**Vitis vinifera atpE ATP synthase epsilon chain, chloroplastic**

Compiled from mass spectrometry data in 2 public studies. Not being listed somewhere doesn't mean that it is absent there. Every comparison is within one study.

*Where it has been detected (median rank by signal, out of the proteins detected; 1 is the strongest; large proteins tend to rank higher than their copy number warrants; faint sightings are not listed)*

- leaf | no. 110 of 2900 (1 study)
- leaf (Vitis vinifera with Grapevine red blotch virus) | no. 130 of 3000 (1 study)
- young leaf | no. 260 of 2400 (1 study)
- young leaf (Vitis vinifera with Grapevine red blotch virus) | no. 270 of 2400 (1 study)
- leaf petiole | no. 1300 of 3900 (1 study)
- leaf petiole (Vitis vinifera with Grapevine red blotch virus) | no. 1400 of 4000 (1 study)

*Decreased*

- veraison vs pre-veraison, in berry mesocarp of Niagara Rosada grapevine: 1.7-fold (n=3)